**GlcCer 18:1;O2/16:0**

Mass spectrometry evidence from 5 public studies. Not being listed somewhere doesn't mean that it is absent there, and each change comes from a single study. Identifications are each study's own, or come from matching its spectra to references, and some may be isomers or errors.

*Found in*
- blood plasma (Homo sapiens) | 2 studies
- liver (Homo sapiens) | 1 study
- urine (Homo sapiens) | 1 study
- liver (Mus musculus) | 1 study
- blood plasma (Rattus norvegicus) | 1 study

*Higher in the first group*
- adipose tissue of wild-caught male Mozambique tilapia from Loskop Dam; pansteatitis vs healthy, in males: 57x (n=9)

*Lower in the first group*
- blood plasma of adult men; chronic fatigue syndrome vs healthy control: 1.8x (n=18)